**Elongation factor 1-gamma (Eef1g), Rattus norvegicus**

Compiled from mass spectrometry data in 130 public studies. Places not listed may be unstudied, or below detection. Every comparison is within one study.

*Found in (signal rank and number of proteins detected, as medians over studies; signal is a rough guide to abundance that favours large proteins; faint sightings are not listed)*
- spermatids [rank 22 of 4200 (1 study)]
- spermatocytes [rank 27 of 4300 (1 study)]
- RCS cells [rank 24 of 3400 (1 study)]
- INS-1 cells [rank 39 of 5000 (1 study)]
- INS-1 832/13 cells [rank 46 of 3200 (1 study)]
- Sertoli cells [rank 59 of 4400 (1 study)]
- cultured neuronal cells [rank 74 of 6300 (1 study)]
- PC12 cells [rank 57 of 3600 (3 studies, 53 to 170)]
- heart primordium [rank 95 of 7200 (1 study)]
- ovary [rank 59 of 2400 (1 study)]
- thymus [rank 76 of 3800 (1 study)]
- astrocytes [rank 58 of 2200 (2 studies, 27 to 90)]
- cardiac fibroblasts [rank 68 of 2800 (1 study)]
- oligodendrocyte precursor cells [rank 78 of 3400 (1 study)]
- INS-1E cells [rank 73 of 2500 (1 study)]
- primitive heart tube [rank 130 of 7100 (1 study)]
- submandibular gland [rank 120 of 4700 (1 study)]
- cardiomyocytes [rank 110 of 3500 (4 studies, 67 to 260)]
- NR8383 cells [rank 120 of 3700 (2 studies, 67 to 160)]
- NR8383 macrophages [rank 71 of 1300 (1 study)]
- cerebellum molecular layer [rank 140 of 5100 (1 study)]
- prostate [rank 130 of 3900 (1 study)]
- cardiomyocyte-neuron co-culture [rank 110 of 2500 (1 study)]
- cerebellar white matter [rank 160 of 4900 (1 study)]
- C6 cells [rank 76 of 1100 (2 studies, 72 to 79)]
- cortical neurons [rank 150 of 3300 (2 studies, 120 to 170)]
- testis [rank 150 of 3000 (4 studies, 93 to 240)]
- neurointermediate lobe of pituitary [rank 260 of 7400 (2 studies, 230 to 290)]
- bone marrow mesenchymal stromal cells [rank 280 of 7300 (1 study)]
- skin [rank 96 of 780 (1 study)]
- right atrium [rank 300 of 5700 (1 study)]
- trigeminal ganglion [rank 270 of 4800 (1 study)]
- left atrium [rank 300 of 5600 (1 study)]
- medial amygdala [rank 280 of 4500 (1 study)]
- frontal cortex [rank 320 of 5800 (2 studies, 180 to 470)]
- liver microtissues [rank 130 of 880 (1 study)]
- medial prefrontal cortex [rank 310 of 4500 (1 study)]
- skeletal muscle [rank 250 of 2600 (2 studies, 200 to 300)]
- R28 cells [rank 320 of 4200 (1 study)]
- left ventricle [rank 390 of 5400 (1 study)]
- heart ventricle [rank 250 of 2100 (1 study)]
- nucleus accumbens [rank 420 of 5900 (2 studies, 290 to 560)]
- hippocampus [rank 340 of 3800 (10 studies, middle half 260 to 400)]
- right ventricle [rank 330 of 3200 (2 studies, 270 to 390)]
- neocortex [rank 350 of 3300 (1 study)]
- atrial cardiomyocytes [rank 430 of 4400 (1 study)]
- liver [rank 380 of 3000 (14 studies, middle half 340 to 510)]
- cochlea [rank 330 of 2000 (1 study)]
- lung [rank 520 of 5100 (3 studies, 370 to 560)]
- spinal cord [rank 540 of 5500 (4 studies, 310 to 720)]
- lateral septum [rank 480 of 3800 (1 study)]
- muscle [rank 300 of 1400 (1 study)]
- heart left ventricle [rank 460 of 3300 (5 studies, 290 to 480)]
- visual cortex [rank 350 of 1900 (1 study)]
- colon [rank 340 of 1800 (1 study)]
- brain [rank 470 of 3200 (9 studies, middle half 250 to 530)]
- ependymal cells [rank 300 of 1100 (1 study)]
- primary hepatocytes [rank 420 of 2200 (1 study)]
- retina [rank 210 of 520 (2 studies, 140 to 280)]
- glomerulus [rank 740 of 6200 (1 study)]
- spleen [rank 480 of 2600 (1 study)]
- heart [rank 440 of 2100 (14 studies, middle half 380 to 580)]
- plantaris muscle [rank 350 of 1100 (1 study)]
- kidney tubules [rank 840 of 5900 (1 study)]
- kidney [rank 720 of 4000 (6 studies, 460 to 950)]
- spinal dorsal horn [rank 470 of 1700 (1 study)]
- biotube graft [rank 520 of 1600 (1 study)]
- periodontal ligament [rank 330 of 600 (1 study)]
- gastrocnemius muscle [rank 270 of 400 (1 study)]
- bronchoalveolar lavage fluid [rank 320 of 470 (1 study)]
- cerebral cortex [rank 1100 of 3900 (1 study)]
- cerebrospinal fluid [rank 550 of 990 (1 study)]
- tibialis anterior muscle [rank 440 of 640 (1 study)]
- urine [rank 1100 of 1900 (1 study)]

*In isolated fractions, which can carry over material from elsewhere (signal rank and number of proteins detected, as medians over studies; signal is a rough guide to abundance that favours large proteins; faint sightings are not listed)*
- spermatids, manchette [rank 18 of 1700 (1 study)]
- cultured neuronal cells, culture medium [rank 79 of 2900 (1 study)]
- PC12 cells, culture medium [rank 110 of 1600 (2 studies, 67 to 160)]
- cultured neurons, membranes [rank 150 of 2300 (1 study)]
- NR8383 cells, culture medium [rank 130 of 780 (1 study)]
- neonatal ventricular myocytes, culture medium [rank 120 of 620 (1 study)]
- C6 cells, culture medium [rank 130 of 630 (1 study)]
- prefrontal cortex, synaptosomes [rank 230 of 1800 (1 study)]
- brain, synaptic vesicles [rank 330 of 3200 (1 study)]
- NR8383 macrophages, culture medium [rank 140 of 540 (1 study)]
- prefrontal cortex, non-synaptic mitochondria [rank 200 of 960 (1 study)]
- juxtamedullary renal cortex, depleted of abundant proteins [rank 260 of 1500 (1 study)]
- hippocampus, synaptosomes [rank 320 of 2100 (1 study)]
- right ventricle, mitochondria [rank 350 of 2500 (1 study)]
- prefrontal cortex, cytosol [rank 240 of 1200 (2 studies)]
- cardiomyocytes, membranes and myofilaments [rank 280 of 1500 (1 study)]
- outer renal cortex, depleted of abundant proteins [rank 290 of 1500 (1 study)]
- prefrontal cortex, synaptosol [rank 230 of 850 (1 study)]
- frontal cortex, synaptosomes [rank 780 of 6700 (1 study)]
- liver, microsomes [rank 750 of 5400 (1 study)]
- L6 myoblasts, membranes [rank 850 of 6200 (1 study)]
- striatum, membranes [rank 650 of 2400 (1 study)]
- hippocampus, synaptoneurosomes [rank 880 of 3800 (1 study)]

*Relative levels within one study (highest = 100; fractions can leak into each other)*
- testis 100, skeletal muscle 80, liver 46, brain 41, down to heart 25
- testis 100, skeletal muscle 69, kidney 33, lung 29
- testis 100, liver 46, brain 42, kidney 36

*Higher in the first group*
- angiotumoroid (tumor cells plus microvascular fragments) vs microvascular fragment spheroid, in angiotumoroids of primary rat breast tumor cells co-cultured with adipose-derived microvascular fragments in low-attachment culture vs spheroids of rat adipose-derived microvascular fragments grown in low-attachment culture: 1.6× (n=4)
- 3 days of differentiation vs undifferentiated myoblasts, in membrane-enriched fraction of rat L6 myoblast cell line differentiated into myotubes: 1.7× (n=3)
- 7-day myotubes vs undifferentiated myoblasts, in membrane-enriched fraction of rat L6 myoblast cell line differentiated into myotubes: 2.2× (n=3)

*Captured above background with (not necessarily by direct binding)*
- biotinylated (+H2O2) vs non-activated (-H2O2) Cavβ2b-APEX2 pull-down, in streptavidin pull-downs from adult rat cardiomyocytes expressing Cavβ2b-V5-APEX2, treated with biotin-phenol: quantified only in with H2O2 (n=3)

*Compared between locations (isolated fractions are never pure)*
- skeletal muscle vs heart, in Rattus norvegicus: 3.8× higher (n=8, technical repeats)
- leg muscle vs kidney, in Rattus norvegicus: 2.2× higher (n=4)
- testis vs liver, both fresh frozen, in Rattus norvegicus: 2.1× higher (n=4)
- testis vs kidney, in Rattus norvegicus: 3.1× higher (n=4)